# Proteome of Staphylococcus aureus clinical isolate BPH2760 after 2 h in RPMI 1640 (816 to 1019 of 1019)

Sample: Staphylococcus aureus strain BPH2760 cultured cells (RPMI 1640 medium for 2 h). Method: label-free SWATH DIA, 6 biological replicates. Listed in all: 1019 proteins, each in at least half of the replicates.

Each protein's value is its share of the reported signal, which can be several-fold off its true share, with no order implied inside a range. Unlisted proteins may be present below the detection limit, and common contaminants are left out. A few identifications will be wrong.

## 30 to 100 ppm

| symbol | accession | protein |
| --- | --- | --- |
| ansA | A0A0H2WW34 | asparaginase |
| arg | P60086 | Arginase |
| argH | Q5HHC5 | Argininosuccinate lyase |
| arlR | Q5HG04 | Response regulator ArlR |
| aroE | Q5HFG5 | Shikimate dehydrogenase (NADP(+)) |
| asd | A0A0H2WZS6 | aspartate-semialdehyde dehydrogenase |
| cbf1 | A0A0H2WWE9 | 3'-5' exoribonuclease YhaM |
| cinA | A0A0H2WZC1 | CinA family nicotinamide mononucleotide deamidase-related protein |
| cls2 | Q5HEB2 | Cardiolipin synthase 2 |
| dapH | Q5HG23 | 2,3,4,5-tetrahydropyridine-2,6-dicarboxylate N-acetyltransferase |
| fmtA | Q5HH27 | Teichoic acid D-alanine hydrolase |
| glpP | A0A0H2WYU0 | glycerol-3-phosphate responsive antiterminator |
| gntR | A0A0H2WY64 | GntR family transcriptional regulator |
| isdE | Q5HGV1 | High-affinity heme uptake system protein IsdE |
| isdI | Q5HJK5 | Heme oxygenase (staphylobilin-producing) 2 |
| kapB | A0A0H2WZE4 | kinase |
| lysA | Q5HG20 | Diaminopimelate decarboxylase |
| manA1 | A0A0H2WZI8 | class I mannose-6-phosphate isomerase |
| mfd | Q5HIH2 | Transcription-repair-coupling factor |
| miaA | Q5HGC9 | tRNA dimethylallyltransferase |
| miaB | Q5HGD9 | tRNA-2-methylthio-N(6)-dimethylallyladenosine synthase |
| moaC | Q5HDT3 | Cyclic pyranopterin monophosphate synthase |
| mprF | Q5HG59 | Phosphatidylglycerol lysyltransferase |
| mraZ | Q5HGQ3 | Transcriptional regulator MraZ |
| mutS2 | Q5HGU0 | Endonuclease MutS2 |
| nfrA | Q5HIR4 | NADPH-dependent oxidoreductase |
| pepA2 | A0A0H2X012 | M42 family peptidase |
| prmA | Q5HFI2 | Ribosomal protein L11 methyltransferase |
| queC | Q5HHV8 | 7-cyano-7-deazaguanine synthase |
| radA | A0A0H2WXZ4 | DNA repair protein RadA |
| ribBA | Q5HF07 | Riboflavin biosynthesis protein RibBA |
| rnc | Q5HGJ9 | Ribonuclease 3 |
| rpmF | Q5HGV6 | Large ribosomal subunit protein bL32 |
| SACOL0120 | A0A0H2X163 | GntR family transcriptional regulator |
| SACOL0196 | A0A0H2WY60 | Gfo/Idh/MocA family oxidoreductase |
| SACOL0218 | A0A0H2X0V3 | DUF488 domain-containing protein |
| SACOL0391 | A0A0H2X078 | alpha/beta hydrolase |
| SACOL0413 | A0A0H2X1G4 | N-acetyltransferase |
| SACOL0484 | Q5HIN3 | Uncharacterized lipoprotein SACOL0484 |
| SACOL0508 | A0A0H2WXV6 | Uncharacterized protein |
| SACOL0579 | A0A0H2WYX9 | NYN domain-containing protein |
| SACOL0587 | A0A0H2WXZ9 | class I SAM-dependent methyltransferase |
| SACOL0595 | A0A0H2WYK2 | amidohydrolase |
| SACOL0603 | A0A0H2WY24 | deoxynucleoside kinase |
| SACOL0659 | A0A0H2WW04 | Cytosolic protein |
| SACOL0709 | A0A0H2WY35 | PTS-dependent dihydroxyacetone kinase phosphotransferase subunit DhaM |
| SACOL0731 | A0A0H2WYQ5 | LysR family transcriptional regulator |
| SACOL0779 | A0A0H2WYU2 | ABC transporter ATP-binding protein |
| SACOL0984 | A0A0H2WWB4 | YbhB/YbcL family Raf kinase inhibitor-like protein |
| SACOL1040 | A0A0H2WVS4 | ABC transporter ATP-binding protein |
| SACOL1164 | A0A0H2WWX5 | fibrinogen-binding protein |
| SACOL1183 | A0A0H2WWY8 | YfcC family protein |
| SACOL1387 | Q5HG67 | Uncharacterized protein SACOL1387 |
| SACOL1392 | A0A0H2WWP0 | alanine:cation symporter family protein |
| SACOL1455 | Q5HG01 | Probable CtpA-like serine protease |
| SACOL1500 | A0A0H2WX47 | zinc metallopeptidase |
| SACOL1512 | A0A0H2WW18 | heptaprenyl pyrophosphate synthase subunit A |
| SACOL1543 | A0A0H2WWF0 | aldo/keto reductase |
| SACOL1553 | A0A0H2WW45 | glyoxalase |
| SACOL1654 | A0A0H2WZX4 | YqeG family HAD IIIA-type phosphatase |
| SACOL1671 | Q5HFE6 | Putative pre-16S rRNA nuclease |
| SACOL1679 | A0A0H2WW75 | Uncharacterized protein |
| SACOL1682 | A0A0H2WWX3 | replication-associated recombination protein A |
| SACOL1772 | A0A0H2WZB3 | alanine--glyoxylate aminotransferase family protein |
| SACOL1793 | Q5HF31 | UPF0354 protein SACOL1793 |
| SACOL1893 | A0A0H2WWE8 | ABC transporter ATP-binding protein |
| SACOL1915 | A0A0H2WWQ4 | amino acid ABC transporter ATP-binding protein |
| SACOL2004 | P21224 | Uncharacterized leukocidin-like protein 1 |
| SACOL2041 | A0A0H2WXA0 | tRNA (adenosine(37)-N6)-threonylcarbamoyltransferase complex ATPase subunit type 1 TsaE |
| SACOL2121 | A0A0H2WZH7 | GNAT family N-acetyltransferase |
| SACOL2169 | A0A0H2WZB5 | staphyloferrin A synthetase SfaB |
| SACOL2255 | A0A0H2WWR5 | VOC family protein |
| SACOL2436 | A0A0H2X0F4 | membrane protein |
| SACOL2481 | A0A0H2WX38 | Genomic island nu Sa alpha2 |
| SACOL2489 | A0A0H2WXR4 | single-stranded DNA-binding protein |
| SACOL2642 | A0A0H2X095 | Uncharacterized protein |
| SACOL2735 | A0A0H2WYC3 | nucleoid occlusion protein |
| saeR | Q5HHW4 | Response regulator SaeR |
| sle1 | Q5HIL2 | N-acetylmuramoyl-L-alanine amidase sle1 |
| sun | A0A0H2WZ16 | 16S rRNA (cytosine(967)-C(5))-methyltransferase RsmB |
| thiI | Q5HF59 | Probable tRNA sulfurtransferase |
| topB | Q5HDV4 | DNA topoisomerase 3 |
| ung | Q5HI95 | Uracil-DNA glycosylase |
| ureE | Q5HDR7 | Urease accessory protein UreE |
| ureG | Q5HDR5 | Urease accessory protein UreG |

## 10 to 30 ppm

| gene | accession | description |
| --- | --- | --- |
| addA | Q5HHB7 | ATP-dependent helicase/nuclease subunit A |
| argC2 | A0A0H2WWL2 | GHKL domain-containing protein |
| ccrB | I6LEN4 | recombinase family protein |
| clfB | Q5HCR7 | Clumping factor B |
| ctsR | Q5HIF2 | Transcriptional regulator CtsR |
| cydA | A0A0H2WZ52 | cytochrome ubiquinol oxidase subunit I |
| dapA | Q5HG25 | 4-hydroxy-tetrahydrodipicolinate synthase |
| divIB | A0A0H2WWJ2 | cell division protein FtsQ/DivIB |
| dnaG | Q5HFJ8 | DNA primase |
| fib | Q5HGS6 | Fibrinogen-binding protein |
| fnbA | Q5HD51 | Fibronectin-binding protein A |
| ftsK | Q5HGF5 | DNA translocase FtsK |
| glcT | Q5HG62 | Protein GlcT |
| glpF | A0A0H2WYR5 | aquaporin family protein |
| hptR | Q5HJF7 | Transcriptional regulatory protein HptR |
| isdG | Q5HGU8 | Heme oxygenase (staphylobilin-producing) 1 |
| ispA | A0A0H2WW56 | polyprenyl synthetase family protein |
| lacR | Q5HE08 | Lactose phosphotransferase system repressor |
| lyrA | Q5HDM2 | Lysostaphin resistance protein A |
| metN2 | Q5HHK4 | Methionine import ATP-binding protein MetN 2 |
| mobB | A0A0H2WZV7 | molybdopterin-guanine dinucleotide biosynthesis protein B |
| msrR | Q5HG57 | Regulatory protein MsrR |
| nanE | Q5HJ50 | Putative N-acetylmannosamine-6-phosphate 2-epimerase |
| nirB | A0A0H2WXZ1 | NAD(P)/FAD-dependent oxidoreductase |
| nrdR | Q5HF87 | Transcriptional repressor NrdR |
| nupC | A0A0H2WYX5 | NupC/NupG family nucleoside CNT transporter |
| oppD | A0A0H2WWS6 | ABC transporter ATP-binding protein |
| opuBB | A0A0H2WYB3 | ABC transporter permease/substrate-binding protein |
| priA | A0A0H2WYQ8 | primosomal protein N' |
| rimM | Q5HGJ3 | Ribosome maturation factor RimM |
| rsmG | Q5HCI5 | Ribosomal RNA small subunit methyltransferase G |
| SACOL0064 | A0A0H2WZR2 | persulfide dioxygenase-sulfurtransferase CstB |
| SACOL0072 | A0A0H2X041 | LysR family transcriptional regulator |
| SACOL0085 | A0A0H2WZV8 | amidohydrolase |
| SACOL0088 | A0A0H2X053 | Na/Pi cotransporter family protein |
| SACOL0176 | A0A0H2WY45 | DUF871 domain-containing protein |
| SACOL0192 | A0A0H2WXU8 | sn-glycerol-3-phosphate ABC transporter ATP-binding protein UgpC |
| SACOL0239 | A0A0H2X0B6 | CDP-glycerol glycerophosphotransferase family protein |
| SACOL0242 | A0A0H2X043 | CDP-glycerol glycerophosphotransferase family protein |
| SACOL0291 | A0A0H2X067 | TIGR01741 family protein |
| SACOL0422 | A0A0H2X160 | ABC transporter ATP-binding protein |
| SACOL0427 | A0A0H2X0A1 | cyclase family protein |
| SACOL0479 | A0A0H2WYF4 | FKLRK protein |
| SACOL0487 | A0A0H2WXW8 | membrane protein |
| SACOL0496 | A0A0H2WXU6 | DUF2294 domain-containing protein |
| SACOL0516 | A0A0H2WYV4 | PTS trehalose transporter subunit IIBC |
| SACOL0602 | A0A0H2WYY6 | HAD family hydrolase |
| SACOL0690 | A0A0H2WY43 | metal ABC transporter ATP-binding protein |
| SACOL0704 | A0A0H2WY31 | ABC transporter ATP-binding protein |
| SACOL0714 | A0A0H2WY39 | GNAT family N-acetyltransferase |
| SACOL0748 | A0A0H2WY89 | aldo/keto reductase family oxidoreductase |
| SACOL0776 | A0A0H2WYA8 | allophanate hydrolase subunit 1 family protein |
| SACOL0781 | A0A0H2WZ80 | ABC transporter ATP-binding protein |
| SACOL0798 | A0A0H2WZ90 | ABC transporter ATP-binding protein |
| SACOL0871 | A0A0H2WWM7 | GNAT family N-acetyltransferase |
| SACOL0874 | A0A0H2WVG3 | nitroreductase |
| SACOL0885 | A0A0H2WVV9 | site-specific integrase |
| SACOL0928 | A0A0H2WZC9 | DUF1027 domain-containing protein |
| SACOL1009 | Q5HH80 | UPF0738 protein SACOL1009 |
| SACOL1028 | Q5HH63 | Serine protease HtrA-like |
| SACOL1039 | A0A0H2WVP8 | YxeA family protein |
| SACOL1106 | Q5HGY7 | UPF0223 protein SACOL1106 |
| SACOL1121 | Q5HGX2 | UPF0358 protein SACOL1121 |
| SACOL1133 | A0A0H2WYL4 | 16S rRNA (guanine(966)-N(2))-methyltransferase RsmD |
| SACOL1153 | A0A0H2WZ05 | DNA polymerase/3'-5' exonuclease PolX |
| SACOL1163 | A0A0H2WW47 | metallophosphoesterase |
| SACOL1201 | A0A0H2WZL9 | YggS family pyridoxal phosphate-dependent enzyme |
| SACOL1225 | A0A0H2WYN2 | Lipoprotein |
| SACOL1296 | A0A0H2WYQ1 | GntR family transcriptional regulator |
| SACOL1300 | A0A0H2WYT0 | DUF3388 domain-containing protein |
| SACOL1327 | A0A0H2WWZ4 | aminotransferase class I/II-fold pyridoxal phosphate-dependent enzyme |
| SACOL1357 | A0A0H2WVX0 | thermonuclease |
| SACOL1503 | A0A0H2WW28 | TPR domain protein |
| SACOL1616 | Q5HFK1 | GTP cyclohydrolase 1 type 2 homolog |
| SACOL1621 | A0A0H2WYV2 | transcriptional regulator |
| SACOL1680 | Q5HFD7 | UPF0337 protein SACOL1680 |
| SACOL1711 | A0A0H2WW92 | DNA-3-methyladenine glycosylase I |
| SACOL1771 | A0A0H2WZJ8 | OsmC family peroxiredoxin |
| SACOL1821 | A0A0H2WZ44 | pyridine nucleotide-disulfide oxidoreductase |
| SACOL1825 | A0A0H2WZN1 | autolysin |
| SACOL1883 | A0A0H2WWE0 | DUF1828 domain-containing protein |
| SACOL1920 | A0A0H2WX50 | 2-hydroxyacid dehydrogenase |
| SACOL1925 | Q5HEQ7 | Nucleoside triphosphate/diphosphate phosphatase |
| SACOL2010 | A0A0H2WWK3 | iron-hydroxamate ABC transporter substrate-binding protein |
| SACOL2021 | A0A0H2WXM0 | carbon-nitrogen family hydrolase |
| SACOL2028 | A0A0H2WX91 | carbohydrate kinase |
| SACOL2036 | A0A0H2WWV1 | ABC transporter ATP-binding protein |
| SACOL2040 | A0A0H2WWM1 | tRNA (adenosine(37)-N6)-threonylcarbamoyltransferase complex dimerization subunit type 1 TsaB |
| SACOL2192 | A0A0H2WWQ6 | aldo/keto reductase |
| SACOL2245 | A0A0H2WWR8 | GNAT family N-acetyltransferase |
| SACOL2294 | A0A0H2WZN3 | DUF4870 domain-containing protein |
| SACOL2304 | A0A0H2WZB4 | YafY family transcriptional regulator |
| SACOL2315 | A0A0H2WX15 | Uncharacterized protein |
| SACOL2378 | A0A0H2WXX6 | AraC family transcriptional regulator |
| SACOL2451 | A0A0H2WZC8 | osmoprotectant ABC transporter substrate-binding protein |
| SACOL2591 | A0A0H2WZU3 | NmrA/HSCARG family protein |
| SACOL2630 | A0A0H2WZJ0 | GbsR/MarR family transcriptional regulator |
| SACOL2651 | A0A0H2WZP4 | esterase family protein |
| SACOL2665 | A0A0H2X003 | YhgE/Pip domain-containing protein |
| SACOL2684 | A0A0H2X014 | GNAT family N-acetyltransferase |
| sbcC | Q5HG72 | Nuclease SbcCD subunit C |
| sdrE | Q5HIB2 | Serine-aspartate repeat-containing protein E |
| secY | Q5HDX8 | Protein translocase subunit SecY |
| sepF | Q5HGP2 | Cell division protein SepF |
| tagD | A0A0H2WY47 | glycerol-3-phosphate cytidylyltransferase |
| thiM | Q5HEA7 | Hydroxyethylthiazole kinase |
| treC | A0A0H2WXZ2 | alpha,alpha-phosphotrehalase |
| trmD | Q5HGJ2 | tRNA (guanine-N(1)-)-methyltransferase |
| xseA | Q5HFP8 | Exodeoxyribonuclease 7 large subunit |

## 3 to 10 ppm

| gene | accession | protein |
| --- | --- | --- |
| dinG | Q5HFW8 | 3'-5' exonuclease DinG |
| dnaE | Q5HF71 | DNA polymerase III subunit alpha |
| gatD | A0A0H2WZ38 | Lipid II isoglutaminyl synthase (glutamine-hydrolyzing) subunit GatD |
| pbp4 | A0A0H2WY27 | D-alanyl-D-alanine carboxypeptidase |
| recF | Q5HJZ2 | DNA replication and repair protein RecF |
| ruvB | Q5HFC2 | Holliday junction branch migration complex subunit RuvB |
| SACOL0198 | A0A0H2WYI9 | sugar phosphate isomerase/epimerase |
| SACOL0398 | A0A0H2X010 | lipoate--protein ligase |
| SACOL0762 | A0A0H2WY78 | HlyC/CorC family transporter |
| SACOL2431 | A0A0H2WY37 | ABC transporter ATP-binding protein |